# Whole-cell proteome of Escherichia coli NCM3722 pooled across carbon sources and ppGpp perturbations (1 to 232 of 1397)

Escherichia coli K-12 strain NCM3722 was grown at steady state on single or mixed carbon sources (acetate, sorbitol, glycerol, glucose, glucose with acetate or casamino acids) or in rich LB medium, and whole cell pellets were digested for proteomics. The pool also includes strains carrying inducible plasmids that lower ppGpp (MeshI, a ppGpp hydrolase, induced with IPTG) or raise it (RelA, a ppGpp synthetase, induced with doxycycline), plus a control strain with an inducible lacZ plasmid. ppGpp is the alarmone that sets how much of the proteome goes to ribosomes, which the study links to cell surface-to-volume ratio.

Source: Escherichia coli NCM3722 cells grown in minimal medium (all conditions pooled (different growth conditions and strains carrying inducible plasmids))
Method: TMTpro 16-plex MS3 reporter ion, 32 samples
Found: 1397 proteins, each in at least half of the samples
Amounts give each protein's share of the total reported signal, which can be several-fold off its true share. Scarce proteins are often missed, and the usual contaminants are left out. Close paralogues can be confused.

| rank | gene name | protein id | description | share (%) |
| --- | --- | --- | --- | --- |
| 1 | metE | P25665 | 5-methyltetrahydropteroyltriglutamate--homocysteine methyltransferase | 1.9 |
| 2 | tufB/tufA | P0CE48 | Elongation factor Tu 2 | 1.9 |
| 3 | gapA | P0A9B2 | Glyceraldehyde-3-phosphate dehydrogenase A | 1.8 |
| 4 | ompA | P0A910 | Outer membrane protein A | 1.6 |
| 5 | icd | P08200 | Isocitrate dehydrogenase [NADP] | 1.5 |
| 6 | groEL | P0A6F5 | Chaperonin GroEL | 1.4 |
| 7 | eno | P0A6P9 | Enolase | 1.3 |
| 8 | tsf | P0A6P1 | Elongation factor Ts | 1.3 |
| 9 | ompC | P06996 | Outer membrane porin C | 1.1 |
| 10 | ilvC | P05793 | Ketol-acid reductoisomerase (NADP(+)) | 1.1 |
| 11 | fusA | P0A6M8 | Elongation factor G | 1 |
| 12 | rpsE | P0A7W1 | Small ribosomal subunit protein uS5 | 1 |
| 13 | tig | P0A850 | Trigger factor | 0.93 |
| 14 | glyA | P0A825 | Serine hydroxymethyltransferase | 0.87 |
| 15 | pgk | P0A799 | Phosphoglycerate kinase | 0.87 |
| 16 | rplI | P0A7R1 | Large ribosomal subunit protein bL9 | 0.8 |
| 17 | rplA | P0A7L0 | Large ribosomal subunit protein uL1 | 0.79 |
| 18 | aceE | P0AFG8 | Pyruvate dehydrogenase E1 component | 0.78 |
| 19 | dnaK | P0A6Y8 | Chaperone protein DnaK | 0.77 |
| 20 | rpsA | P0AG67 | Small ribosomal subunit protein bS1 | 0.75 |
| 21 | rplL | P0A7K2 | Large ribosomal subunit protein bL12 | 0.73 |
| 22 | mdh | P61889 | Malate dehydrogenase | 0.71 |
| 23 | rplD | P60723 | Large ribosomal subunit protein uL4 | 0.7 |
| 24 | atpD | P0ABB4 | ATP synthase subunit beta | 0.7 |
| 25 | zinT | P76344 | Metal-binding protein ZinT | 0.69 |
| 26 | cirA | P17315 | Colicin I receptor | 0.68 |
| 27 | rplF | P0AG55 | Large ribosomal subunit protein uL6 | 0.68 |
| 28 | hns | P0ACF8 | DNA-binding protein H-NS | 0.66 |
| 29 | aceF | P06959 | Dihydrolipoyllysine-residue acetyltransferase component of pyruvate dehydrogenase complex | 0.63 |
| 30 | znuA | P39172 | High-affinity zinc uptake system protein ZnuA | 0.63 |
| 31 | rplB | P60422 | Large ribosomal subunit protein uL2 | 0.63 |
| 32 | ptsI | P08839 | Phosphoenolpyruvate-protein phosphotransferase | 0.61 |
| 33 | fepA | P05825 | Ferrienterobactin receptor | 0.61 |
| 34 | rpsB | P0A7V0 | Small ribosomal subunit protein uS2 | 0.59 |
| 35 | cysK | P0ABK5 | Cysteine synthase A | 0.58 |
| 36 | adhE | P0A9Q7 | Bifunctional aldehyde-alcohol dehydrogenase AdhE | 0.55 |
| 37 | rplX | P60624 | Large ribosomal subunit protein uL24 | 0.55 |
| 38 | livJ | P0AD96 | Leu/Ile/Val-binding protein | 0.55 |
| 39 | gpmA | P62707 | 2,3-bisphosphoglycerate-dependent phosphoglycerate mutase | 0.55 |
| 40 | sucC | P0A836 | Succinate--CoA ligase [ADP-forming] subunit beta | 0.54 |
| 41 | yncE | P76116 | Uncharacterized protein YncE | 0.53 |
| 42 | rpsD | P0A7V8 | Small ribosomal subunit protein uS4 | 0.52 |
| 43 | hupA | P0ACF0 | DNA-binding protein HU-alpha | 0.52 |
| 44 | fbaA | P0AB71 | Fructose-bisphosphate aldolase class 2 | 0.48 |
| 45 | ompF | P02931 | Outer membrane porin F | 0.48 |
| 46 | rplR | P0C018 | Large ribosomal subunit protein uL18 | 0.48 |
| 47 | rplC | P60438 | Large ribosomal subunit protein uL3 | 0.47 |
| 48 | atpA | P0ABB0 | ATP synthase subunit alpha | 0.47 |
| 49 | rpsG | P02359 | Small ribosomal subunit protein uS7 | 0.46 |
| 50 | rplQ | P0AG44 | Large ribosomal subunit protein bL17 | 0.46 |
| 51 | ppa | P0A7A9 | Inorganic pyrophosphatase | 0.45 |
| 52 | serC | P23721 | Phosphoserine aminotransferase | 0.44 |
| 53 | lpdA | P0A9P0 | Dihydrolipoyl dehydrogenase | 0.44 |
| 54 | rpsJ | P0A7R5 | Small ribosomal subunit protein uS10 | 0.44 |
| 55 | lpp | P69776 | Major outer membrane lipoprotein Lpp | 0.43 |
| 56 | ahpC | P0AE08 | Alkyl hydroperoxide reductase C | 0.43 |
| 57 | rpsF | P02358 | Small ribosomal subunit protein bS6 | 0.43 |
| 58 | tcyJ | P0AEM9 | L-cystine-binding protein TcyJ | 0.43 |
| 59 | acnB | P36683 | Aconitate hydratase B | 0.42 |
| 60 | dppA | P23847 | Dipeptide-binding protein | 0.42 |
| 61 | rpoB | P0A8V2 | DNA-directed RNA polymerase subunit beta | 0.42 |
| 62 | rpsO | P0ADZ4 | Small ribosomal subunit protein uS15 | 0.41 |
| 63 | rpsH | P0A7W7 | Small ribosomal subunit protein uS8 | 0.41 |
| 64 | hupB | P0ACF4 | DNA-binding protein HU-beta | 0.4 |
| 65 | rplK | P0A7J7 | Large ribosomal subunit protein uL11 | 0.4 |
| 66 | rplN | P0ADY3 | Large ribosomal subunit protein uL14 | 0.4 |
| 67 | aspC | P00509 | Aspartate aminotransferase | 0.4 |
| 68 | artJ | P30860 | ABC transporter arginine-binding protein 1 | 0.39 |
| 69 | sodA | P00448 | Superoxide dismutase [Mn] | 0.39 |
| 70 | rplO | P02413 | Large ribosomal subunit protein uL15 | 0.39 |
| 71 | ompT | P09169 | Protease 7 | 0.39 |
| 72 | rpsT | P0A7U7 | Small ribosomal subunit protein bS20 | 0.39 |
| 73 | tpx | P0A862 | Thiol peroxidase | 0.37 |
| 74 | rplM | P0AA10 | Large ribosomal subunit protein uL13 | 0.36 |
| 75 | rpsN | P0AG59 | Small ribosomal subunit protein uS14 | 0.36 |
| 76 | gdhA | P00370 | NADP-specific glutamate dehydrogenase | 0.36 |
| 77 | gltA | P0ABH7 | Citrate synthase | 0.36 |
| 78 | thrC | P00934 | Threonine synthase | 0.35 |
| 79 | acpP | P0A6A8 | Acyl carrier protein | 0.35 |
| 80 | ompX | P0A917 | Outer membrane protein X | 0.34 |
| 81 | carB | P00968 | Carbamoyl phosphate synthase large chain | 0.34 |
| 82 | ykgM | P0A7N1 | Large ribosomal subunit protein bL31B | 0.34 |
| 83 | purA | P0A7D4 | Adenylosuccinate synthetase | 0.33 |
| 84 | crr | P69783 | PTS system glucose-specific EIIA component | 0.33 |
| 85 | ptsH | P0AA04 | Phosphocarrier protein HPr | 0.32 |
| 86 | sucD | P0AGE9 | Succinate--CoA ligase [ADP-forming] subunit alpha | 0.32 |
| 87 | rplW | P0ADZ0 | Large ribosomal subunit protein uL23 | 0.31 |
| 88 | pykF | P0AD61 | Pyruvate kinase I | 0.31 |
| 89 | metQ | P28635 | D-methionine-binding lipoprotein MetQ | 0.31 |
| 90 | hisJ | P0AEU0 | Histidine-binding periplasmic protein | 0.31 |
| 91 | rpsM | P0A7S9 | Small ribosomal subunit protein uS13 | 0.3 |
| 92 | talB | P0A870 | Transaldolase B | 0.3 |
| 93 | rplT | P0A7L3 | Large ribosomal subunit protein bL20 | 0.3 |
| 94 | argG | P0A6E4 | Argininosuccinate synthase | 0.3 |
| 95 | rplJ | P0A7J3 | Large ribosomal subunit protein uL10 | 0.3 |
| 96 | alaS | P00957 | Alanine--tRNA ligase | 0.3 |
| 97 | sucB | P0AFG6 | Dihydrolipoyllysine-residue succinyltransferase component of 2-oxoglutarate dehydrogenase complex | 0.29 |
| 98 | adk | P69441 | Adenylate kinase | 0.29 |
| 99 | sucA | P0AFG3 | 2-oxoglutarate dehydrogenase E1 component | 0.29 |
| 100 | rpsU | P68679 | Small ribosomal subunit protein bS21 | 0.28 |
| 101 | rpsR | P0A7T7 | Small ribosomal subunit protein bS18 | 0.28 |
| 102 | rbsB | P02925 | Ribose import binding protein RbsB | 0.28 |
| 103 | glnH | P0AEQ3 | Glutamine-binding periplasmic protein | 0.26 |
| 104 | rpoA | P0A7Z4 | DNA-directed RNA polymerase subunit alpha | 0.26 |
| 105 | ppc | P00864 | Phosphoenolpyruvate carboxylase | 0.26 |
| 106 | serA | P0A9T0 | D-3-phosphoglycerate dehydrogenase | 0.25 |
| 107 | tpiA | P0A858 | Triosephosphate isomerase | 0.25 |
| 108 | entB | P0ADI4 | Enterobactin synthase component B | 0.25 |
| 109 | fkpA | P45523 | FKBP-type peptidyl-prolyl cis-trans isomerase FkpA | 0.25 |
| 110 | leuB | P30125 | 3-isopropylmalate dehydrogenase | 0.25 |
| 111 | rpsC | P0A7V3 | Small ribosomal subunit protein uS3 | 0.24 |
| 112 | cysP | P16700 | Thiosulfate-binding protein | 0.24 |
| 113 | leuC | P0A6A6 | 3-isopropylmalate dehydratase large subunit | 0.23 |
| 114 | rpoC | P0A8T7 | DNA-directed RNA polymerase subunit beta' | 0.22 |
| 115 | gnd | P00350 | 6-phosphogluconate dehydrogenase, decarboxylating | 0.22 |
| 116 | ilvD | P05791 | Dihydroxy-acid dehydratase | 0.22 |
| 117 | fliC | P04949 | Flagellin | 0.21 |
| 118 | rplE | P62399 | Large ribosomal subunit protein uL5 | 0.21 |
| 119 | ilvE | P0AB80 | Branched-chain-amino-acid aminotransferase | 0.21 |
| 120 | gltI | P37902 | Glutamate/aspartate import solute-binding protein | 0.21 |
| 121 | rpmH | P0A7P5 | Large ribosomal subunit protein bL34 | 0.21 |
| 122 | skp | P0AEU7 | Chaperone protein Skp | 0.21 |
| 123 | lacZ | P00722 | Beta-galactosidase | 0.2 |
| 124 | tktA | P27302 | Transketolase 1 | 0.2 |
| 125 | pflB | P09373 | Formate acetyltransferase 1 | 0.2 |
| 126 | fabI | P0AEK4 | Enoyl-[acyl-carrier-protein] reductase [NADH] FabI | 0.2 |
| 127 | cspE | P0A972 | Cold shock-like protein CspE | 0.2 |
| 128 | glnA | P0A9C5 | Glutamine synthetase | 0.2 |
| 129 | rplY | P68919 | Large ribosomal subunit protein bL25 | 0.19 |
| 130 | rpmB | P0A7M2 | Large ribosomal subunit protein bL28 | 0.19 |
| 131 | rpsI | P0A7X3 | Small ribosomal subunit protein uS9 | 0.19 |
| 132 | rpmC | P0A7M6 | Large ribosomal subunit protein uL29 | 0.19 |
| 133 | ihfA | P0A6X7 | Integration host factor subunit alpha | 0.19 |
| 134 | rplP | P0ADY7 | Large ribosomal subunit protein uL16 | 0.19 |
| 135 | fabD | P0AAI9 | Malonyl CoA-acyl carrier protein transacylase | 0.19 |
| 136 | rpmA | P0A7L8 | Large ribosomal subunit protein bL27 | 0.19 |
| 137 | dapD | P0A9D8 | 2,3,4,5-tetrahydropyridine-2,6-dicarboxylate N-succinyltransferase | 0.18 |
| 138 | ftsH | P0AAI3 | ATP-dependent zinc metalloprotease FtsH | 0.18 |
| 139 | tolC | P02930 | Outer membrane protein TolC | 0.18 |
| 140 | clpB | P63284 | Chaperone protein ClpB | 0.18 |
| 141 | rpsK | P0A7R9 | Small ribosomal subunit protein uS11 | 0.18 |
| 142 | borD | P77330 | Prophage lipoprotein Bor homolog | 0.18 |
| 143 | livK | P04816 | Leucine-specific-binding protein | 0.18 |
| 144 | stpA | P0ACG1 | DNA-binding protein StpA | 0.18 |
| 145 | rplS | P0A7K6 | Large ribosomal subunit protein bL19 | 0.18 |
| 146 | lrp | P0ACJ0 | Leucine-responsive regulatory protein | 0.18 |
| 147 | metG | P00959 | Methionine--tRNA ligase | 0.18 |
| 148 | leuA | P09151 | 2-isopropylmalate synthase | 0.17 |
| 149 | hisG | P60757 | ATP phosphoribosyltransferase | 0.17 |
| 150 | bamA | P0A940 | Outer membrane protein assembly factor BamA | 0.17 |
| 151 | trxA | P0AA25 | Thioredoxin 1 | 0.17 |
| 152 | atpG | P0ABA6 | ATP synthase gamma chain | 0.16 |
| 153 | rho | P0AG30 | Transcription termination factor Rho | 0.16 |
| 154 | purB | P0AB89 | Adenylosuccinate lyase | 0.16 |
| 155 | htpG | P0A6Z3 | Chaperone protein HtpG | 0.16 |
| 156 | ftsZ | P0A9A6 | Cell division protein FtsZ | 0.16 |
| 157 | bcp | P0AE52 | Peroxiredoxin Bcp | 0.16 |
| 158 | ydgH | P76177 | Protein YdgH | 0.16 |
| 159 | pgi | P0A6T1 | Glucose-6-phosphate isomerase | 0.16 |
| 160 | serS | P0A8L1 | Serine--tRNA ligase | 0.16 |
| 161 | degP | P0C0V0 | Periplasmic serine endoprotease DegP | 0.16 |
| 162 | zwf | P0AC53 | Glucose-6-phosphate 1-dehydrogenase | 0.16 |
| 163 | entF | P11454 | Enterobactin synthase component F | 0.15 |
| 164 | purL | P15254 | Phosphoribosylformylglycinamidine synthase | 0.15 |
| 165 | nusA | P0AFF6 | Transcription termination/antitermination protein NusA | 0.15 |
| 166 | metK | P0A817 | S-adenosylmethionine synthase | 0.15 |
| 167 | asnS | P0A8M0 | Asparagine--tRNA ligase | 0.15 |
| 168 | glyS | P00961 | Glycine--tRNA ligase beta subunit | 0.15 |
| 169 | grpE | P09372 | Protein GrpE | 0.15 |
| 170 | thrB | P00547 | Homoserine kinase | 0.14 |
| 171 | fabB | P0A953 | 3-oxoacyl-[acyl-carrier-protein] synthase 1 | 0.14 |
| 172 | lon | P0A9M0 | Lon protease | 0.14 |
| 173 | upp | P0A8F0 | Uracil phosphoribosyltransferase | 0.14 |
| 174 | tyrS | P0AGJ9 | Tyrosine--tRNA ligase | 0.14 |
| 175 | fiu | P75780 | Catecholate siderophore receptor Fiu | 0.14 |
| 176 | trpA | P0A877 | Tryptophan synthase alpha chain | 0.14 |
| 177 | ettA | P0A9W3 | Energy-dependent translational throttle protein EttA | 0.14 |
| 178 | gltD | P09832 | Glutamate synthase [NADPH] small chain | 0.14 |
| 179 | rpsL | P0A7S3 | Small ribosomal subunit protein uS12 | 0.14 |
| 180 | osmY | P0AFH8 | Osmotically-inducible protein Y | 0.14 |
| 181 | entC | P0AEJ2 | Isochorismate synthase EntC | 0.14 |
| 182 | efp | P0A6N4 | Elongation factor P | 0.14 |
| 183 | groES | P0A6F9 | Co-chaperonin GroES | 0.13 |
| 184 | cspC | P0A9Y6 | Cold shock-like protein CspC | 0.13 |
| 185 | pnp | P05055 | Polyribonucleotide nucleotidyltransferase | 0.13 |
| 186 | hisD | P06988 | Histidinol dehydrogenase | 0.13 |
| 187 | purC | P0A7D7 | Phosphoribosylaminoimidazole-succinocarboxamide synthase | 0.13 |
| 188 | pntA | P07001 | NAD(P) transhydrogenase subunit alpha | 0.13 |
| 189 | cspA | P0A9X9 | Cold shock protein CspA | 0.13 |
| 190 | hslU | P0A6H5 | ATP-dependent protease ATPase subunit HslU | 0.13 |
| 191 | prlC | P27298 | Oligopeptidase A | 0.13 |
| 192 | deoD | P0ABP8 | Purine nucleoside phosphorylase DeoD-type | 0.13 |
| 193 | rpmG | P0A7N9 | Large ribosomal subunit protein bL33 | 0.13 |
| 194 | ppiD | P0ADY1 | Periplasmic chaperone PpiD | 0.12 |
| 195 | pal | P0A912 | Peptidoglycan-associated lipoprotein | 0.12 |
| 196 | ileS | P00956 | Isoleucine--tRNA ligase | 0.12 |
| 197 | dapA | P0A6L2 | 4-hydroxy-tetrahydrodipicolinate synthase | 0.12 |
| 198 | frr | P0A805 | Ribosome-recycling factor | 0.12 |
| 199 | yebC | P0A8A0 | Probable transcriptional regulatory protein YebC | 0.12 |
| 200 | entA | P15047 | 2,3-dihydro-2,3-dihydroxybenzoate dehydrogenase | 0.12 |
| 201 | acrA | P0AE06 | Multidrug efflux pump subunit AcrA | 0.12 |
| 202 | rplV | P61175 | Large ribosomal subunit protein uL22 | 0.12 |
| 203 | aldA | P25553 | Lactaldehyde dehydrogenase | 0.12 |
| 204 | artI | P30859 | Putative ABC transporter arginine-binding protein 2 | 0.11 |
| 205 | secB | P0AG86 | Protein-export protein SecB | 0.11 |
| 206 | trxB | P0A9P4 | Thioredoxin reductase | 0.11 |
| 207 | valS | P07118 | Valine--tRNA ligase | 0.11 |
| 208 | gltB | P09831 | Glutamate synthase [NADPH] large chain | 0.11 |
| 209 | atpF | P0ABA0 | ATP synthase subunit b | 0.11 |
| 210 | yhgF | P46837 | Protein YhgF | 0.11 |
| 211 | guaB | P0ADG7 | Inosine-5'-monophosphate dehydrogenase | 0.11 |
| 212 | bamC | P0A903 | Outer membrane protein assembly factor BamC | 0.11 |
| 213 | torT | P38683 | Periplasmic protein TorT | 0.11 |
| 214 | thiG | P30139 | Thiazole synthase | 0.11 |
| 215 | accB | P0ABD8 | Biotin carboxyl carrier protein of acetyl-CoA carboxylase | 0.11 |
| 216 | entE | P10378 | Enterobactin synthase component E | 0.11 |
| 217 | can | P61517 | Carbonic anhydrase 2 | 0.11 |
| 218 | ridA | P0AF93 | 2-iminobutanoate/2-iminopropanoate deaminase | 0.11 |
| 219 | proS | P16659 | Proline--tRNA ligase | 0.11 |
| 220 | cysI | P17846 | Sulfite reductase [NADPH] hemoprotein beta-component | 0.1 |
| 221 | ndk | P0A763 | Nucleoside diphosphate kinase | 0.1 |
| 222 | leuS | P07813 | Leucine--tRNA ligase | 0.1 |
| 223 | pyrG | P0A7E5 | CTP synthase | 0.1 |
| 224 | oppA | P23843 | Periplasmic oligopeptide-binding protein OppA | 0.1 |
| 225 | infC | P0A707 | Translation initiation factor IF-3 | 0.1 |
| 226 | purD | P15640 | Phosphoribosylamine--glycine ligase | 0.1 |
| 227 | pepD | P15288 | Cytosol non-specific dipeptidase | 0.1 |
| 228 | iscS | P0A6B7 | Cysteine desulfurase IscS | 0.1 |
| 229 | leuD | P30126 | 3-isopropylmalate dehydratase small subunit | 0.1 |
| 230 | aspS | P21889 | Aspartate--tRNA ligase | 0.099 |
| 231 | thrS | P0A8M3 | Threonine--tRNA ligase | 0.098 |
| 232 | minD | P0AEZ3 | Septum site-determining protein MinD | 0.097 |

The top of the list is classic E. coli core machinery: elongation factors Tu, Ts and G, glycolytic enzymes, GroEL and DnaK, many ribosomal proteins and the major outer membrane porins. The methionine synthase MetE ranks first, as expected for cells making their own methionine in minimal medium. Zinc and iron uptake proteins (ZnuA, ZinT, CirA, FepA) are also prominent, suggesting metal limitation in the growth media.